Homo sapiens SNX19 Sorting nexin-19 [Q92543]

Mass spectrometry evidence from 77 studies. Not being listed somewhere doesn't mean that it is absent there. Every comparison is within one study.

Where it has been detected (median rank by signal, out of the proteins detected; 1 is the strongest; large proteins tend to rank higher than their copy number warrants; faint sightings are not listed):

- NCI-H929 cells; no. 3400 of 8500 (1 study)
- MRC-5 cells (Homo sapiens with Simian adenovirus Y25 with Severe acute respiratory syndrome coronavirus 2); no. 2900 of 5900 (1 study)
- MM.1S cells; no. 3400 of 7600 (2 studies, 1600 to 5200)
- MRC-5 cells; no. 3100 of 5900 (1 study)
- iPSC-derived neurons; no. 3700 of 8200 (2 studies, 1800 to 5700)
- LM2 cells; no. 3700 of 7400 (1 study)
- iPSC-derived retinal pigment epithelium; no. 3800 of 7600 (1 study)
- valve interstitial cells; no. 3800 of 7600 (1 study)
- SU.86.86 cells; no. 4100 of 7900 (1 study)
- HFFF-TERT fibroblasts (Homo sapiens with human cytomegalovirus); no. 3600 of 5800 (1 study)
- HCT116 cells; no. 4400 of 8400 (2 studies, 2600 to 6200)
- BT-474 cells; no. 3600 of 5600 (1 study)
- D283 Med cells; no. 4800 of 9600 (1 study)
- Flp-In T-REx 293 cells; no. 4400 of 8300 (1 study)
- PANC-1 cells; no. 4400 of 7800 (1 study)
- MDA-MB-231-LM2 cells; no. 3800 of 5600 (1 study)
- SUM159PT cells; no. 3900 of 5600 (1 study)
- cholangiocytes; no. 4500 of 7500 (1 study)
- induced hepatocytes; no. 4000 of 5900 (1 study)
- white matter; no. 4400 of 6900 (1 study)
- HMy2.C1R cells; no. 4700 of 7700 (1 study)
- JJN-3 cells; no. 4900 of 8400 (1 study)
- induced neurons; no. 4800 of 8000 (2 studies, 3300 to 6400)
- iPSC-derived dopaminergic neurons; no. 5000 of 8800 (1 study)
- kidney tubular epithelial cells; no. 5200 of 9200 (1 study)
- 1BR3-hTERT cells; no. 4800 of 7400 (1 study)
- MDA-MB-231 cells; no. 5400 of 9500 (2 studies, 5300 to 5600)
- TT cells; no. 5000 of 8100 (1 study)
- lentoid bodies; no. 5300 of 8700 (1 study)
- SH-SY5Y cells; no. 5100 of 8200 (2 studies, 4300 to 6000)
- HEK293 cells; no. 5400 of 8800 (6 studies, 4600 to 6000)
- ARPE-19 cells; no. 5300 of 8300 (1 study)
- LS1034 cells; no. 5200 of 7900 (1 study)
- iPSC-derived cardiomyocytes; no. 6100 of 11000 (1 study)
- liver endothelial cells; no. 5500 of 8400 (1 study)
- fibroblasts; no. 5200 of 7600 (1 study)
- HT-1080 cells; no. 5500 of 8500 (2 studies, 5400 to 5600)
- blood outgrowth endothelial cells; no. 5500 of 8300 (1 study)
- prostate cancer cells; no. 6000 of 9600 (1 study)
- cardiac endothelial cells; no. 5700 of 8400 (1 study)
- MEL202 R625G-DEG cells; no. 5500 of 7900 (1 study)
- prefrontal cortex; no. 5800 of 8500 (1 study)
- brain endothelial cells; no. 5900 of 8500 (1 study)
- lung endothelial cells; no. 5900 of 8500 (1 study)
- LNCaP cells; no. 6000 of 8800 (1 study)
- SK-MEL-28 cells; no. 6700 of 11000 (1 study)
- aortic endothelial cells; no. 6000 of 8600 (1 study)
- foreskin fibroblasts; no. 6200 of 9000 (1 study)

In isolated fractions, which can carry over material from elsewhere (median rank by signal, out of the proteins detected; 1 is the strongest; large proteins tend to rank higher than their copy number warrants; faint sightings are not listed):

- glioblastoma cells, mitochondria-associated membranes; no. 2100 of 7500 (1 study)

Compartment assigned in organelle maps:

- nuclear outer membrane-endoplasmic reticulum membrane network (UniProt gives early endosome membrane and cytoplasmic vesicle membrane); HEK293 cells

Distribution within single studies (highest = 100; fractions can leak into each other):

- SUM149PT cells 100, HCC1419 cells 91, MDA-MB-157 cells 90, T47D cells 78, down to HCC38 cells 49
- MDA-MB-231 cells 100, SUM185PE cells 90, BT-549 cells 79, MDA-MB-468 cells 73, down to HCC1937 cells 47
- COG-LL-356h cells 100, CCRF-SB cells 59, KOPN-8 cells 58, MHH-CALL-3 cells 52, down to P12-ICHIKAWA cells 14
- SU.86.86 cells 100, TT cells 57, COR-L24 cells 30, KYSE-270 cells 6

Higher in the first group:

- EBV infection (7 days) vs uninfected [primary B cells isolated from human peripheral blood and cultured]: 1.4× (n=3)
- EBV infection (14 days) vs uninfected [primary B cells isolated from human peripheral blood and cultured]: 1.7× (n=3)
- EBV infection (28 days) vs uninfected [primary B cells isolated from human peripheral blood and cultured]: 2.2× (n=3)
- ATPAF1, ATPAF2 and FMC1 triple knockout vs wild type [mitoplasts from human HEK293 cells]: 1.6× (n=2)
- CD44 siRNA knockdown vs control [human Hs578T breast cancer cells]: 1.3× (n=3)
- day 1 vs day 0 of neuronal differentiation [H9 human embryonic stem cells differentiating into induced neurons by NGN2 induction]: 1.3× (n=2)
- day 2 vs day 0 of neuronal differentiation [H9 human embryonic stem cells differentiating into induced neurons by NGN2 induction]: 1.5× (n=2)
- day 4 vs day 0 of neuronal differentiation [H9 human embryonic stem cells differentiating into induced neurons by NGN2 induction]: 1.7× (n=2)
- day 6 vs day 0 of neuronal differentiation [H9 human embryonic stem cells differentiating into induced neurons by NGN2 induction]: 2× (n=2); this study has 3 more such comparisons
- day 7 of neuronal induction vs undifferentiated iPSCs [human iPSC-derived cells carrying doxycycline-inducible NGN2, cultured feeder-free]: 2.5× (n=3)
- day 14 of neuronal induction vs undifferentiated iPSCs [human iPSC-derived cells carrying doxycycline-inducible NGN2, cultured feeder-free]: 3× (n=3)
- day 60 vs day 5 of maturation, cTnC D65A mutant [human iPSC-derived cardiomyocytes]: 3.6× (n=3)
- iPSC-derived endothelial cells (day 21) vs undifferentiated iPSCs [human iPSC-derived endothelial cells vs human induced pluripotent stem cells]: 2.9× (n=3)
- day 7 of neuronal differentiation vs undifferentiated iPSCs [human KOLF2.1J iPSCs differentiated into neurons in culture]: 3.4× (n=5)
- day 10 of neuronal differentiation vs undifferentiated iPSCs [human KOLF2.1J iPSCs differentiated into neurons in culture]: 6.3× (n=5)
- day 14 of neuronal differentiation vs undifferentiated iPSCs [human KOLF2.1J iPSCs differentiated into neurons in culture]: 5.4× (n=5)
- day 21 of neuronal differentiation vs undifferentiated iPSCs [human KOLF2.1J iPSCs differentiated into neurons in culture]: 6.2× (n=5)
- day 28 of neuronal differentiation vs undifferentiated iPSCs [human KOLF2.1J iPSCs differentiated into neurons in culture]: 9.8× (n=5)
- day 4 of differentiation vs day 0 iPSCs [human Ff-I01 iPSCs differentiated into hepatocyte-like cells in 2D culture]: 1.6× (n=2)
- day 7 of differentiation vs day 0 iPSCs [human Ff-I01 iPSCs differentiated into hepatocyte-like cells in 2D culture]: 2.5× (n=3)
- day 9 of differentiation vs day 0 iPSCs [human Ff-I01 iPSCs differentiated into hepatocyte-like cells in 2D culture]: 2.2× (n=3)
- day 11 of differentiation vs day 0 iPSCs [human Ff-I01 iPSCs differentiated into hepatocyte-like cells in 2D culture]: 2.4× (n=3); this study has 3 more such comparisons
- CL1-5 cell line vs CL1-0 cell line [membrane proteins from human lung adenocarcinoma cell lines]: 2.2× (n=3)
- TGF-β1 (10 days) vs untreated [human MCF10A cells]: 1.5× (n=2)
- long-term estrogen-deprived (LTED) cells in their own estrogen-free medium vs parental cells in normal medium [human MCF7 breast cancer cells]: 2× (n=3)
- retinoic acid in 10% FBS for 6 days vs undifferentiated [human SH-SY5Y neuroblastoma cells]: 3.9× (n=3)
- retinoic acid then retinoic acid plus TPA in 10% FBS for 6 days vs undifferentiated [human SH-SY5Y neuroblastoma cells]: 2.3× (n=3)
- retinoic acid in 3% FBS for 6 days vs undifferentiated [human SH-SY5Y neuroblastoma cells]: 4.2× (n=3)
- VZV infection (22 h) vs uninfected [human SK-N-BE2 neuroblastoma cells]: quantified only in VZV 22 h (n=4)
- 500 nM decitabine vs untreated [human SKOV3-IP1 ovarian cancer cells]: quantified only in decitabine (n=3)
- 2% DMSO vs N2B27 medium without DMSO [human naive pluripotent stem cells differentiated in 2D culture toward trophectoderm]: 2×
- TBXT-inhibiting DARPin D4 vs control DARPin E3_5, both with non-targeting sgRNA [human UM-Chor1 chordoma cells expressing Cas9]: 1.6× (n=3)

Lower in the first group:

- influenza A virus infection (18 h) vs mock [human A549 cells]: 2× (n=3)
- COX6B1 knockout vs wild type [human HEK293 cells]: 1.5× (n=3)
- iPSC 201B7 vs parental dermal fibroblasts [human induced pluripotent stem cells 201B7 vs human dermal fibroblasts HDF1388 in culture]: 1.9× (n=3)
- basal-out suspension culture vs Matrigel culture, both in differentiation medium for 6 days [human jejunal enteroids derived from adult stem cells]: 3.2× (n=4)
- MVA infection (12 h) vs mock-infected (12 h) [PMA-differentiated human THP-1 macrophages]: 1.6× (n=2)
- MVA infection with cytosine arabinoside (12 h) vs mock-infected (12 h) [PMA-differentiated human THP-1 macrophages]: 1.4× (n=2)

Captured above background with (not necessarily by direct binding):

- SLC6A8 wild-type pull-down vs GFP alone [Strep-Tactin pull-downs from human HEK293 Jump-In cells expressing Strep-HA tagged bait]: quantified only in SLC6A8 WT (n=2)
- HILPDA-TurboID pull-down vs NES-TurboID pull-down [streptavidin pull-downs from human RCC4 clear cell renal carcinoma cells expressing TurboID fusions]: quantified only in HILPDA bait (n=2)
- NS4A BioID vs negative control [BioID proximity-labelled proteins from human T-REx HEK293 cells]: 7.7× (n=4)
- APEX2-ULK1-K46I vs APEX2 alone, both tethered to mitochondria [APEX2 proximity-labelling streptavidin pull-downs from human U2OS Flp-In T-REx cells expressing mitochondria-anchored FRB-FIS1]: 3.5× (n=3)

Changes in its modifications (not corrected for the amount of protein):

- S695 phosphorylation (Q92543): CT45 siRNA vs control siRNA, untreated [human 59M ovarian cancer cells]: 2.2× higher (n=4)
- S695 phosphorylation (Q92543): copanlisib plus subasumstat (24 h) vs vehicle control (24 h) [human pancreatic ductal adenocarcinoma cells]: 2.1× higher (n=3)
- S699 phosphorylation (Q92543): CT45 siRNA vs control siRNA, untreated [human 59M ovarian cancer cells]: 3.6× higher (n=4)
- S699 phosphorylation (Q92543): 10% serum (10 min) vs untreated [human BT-474 cells]: 13× higher (n=4)
- S699 phosphorylation (Q92543): 10% serum (10 min) vs untreated [human cardiac myocytes (HCM) in culture]: 3.8× higher (n=4)
- S699 phosphorylation (Q92543): 10% serum (10 min) vs untreated [human DLD-1 cells]: 3.3× higher (n=4)
- S699 phosphorylation (Q92543): copanlisib plus subasumstat (24 h) vs vehicle control (24 h) [human pancreatic ductal adenocarcinoma cells]: 1.8× higher (n=3)
- S705 phosphorylation (Q92543): HBSS starvation (1 h) vs fed DMEM [human A549 cells]: 1.9× lower (n=6)
- S705 phosphorylation (Q92543): copanlisib plus subasumstat (24 h) vs vehicle control (24 h) [human pancreatic ductal adenocarcinoma cells]: 2.7× higher (n=3)
- S737 phosphorylation (Q92543): 10% serum (10 min) vs untreated [human BT-474 cells]: 4× lower (n=4)